yvcN (Uncharacterized acetyltransferase YvcN) in Bacillus subtilis [O06977]

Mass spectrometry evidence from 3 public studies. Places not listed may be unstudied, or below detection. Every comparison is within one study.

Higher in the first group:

  Bacillus subtilis PY79 cells with clean deletion of rsbRA-rsbS and all other stressosome components; 3% ethanol (60 min) vs untreated, in stressosome deletion strain: 1.5x (n=3)
  Bacillus subtilis cultures grown in LB medium at 37 °C; 30 min at 54 °C vs before heat shock, ymcA deletion: 2.3x (n=3)
  pellicle biofilm of Bacillus subtilis NCIB 3610; 32 h vs 8 h of biofilm growth: 1.8x (n=3)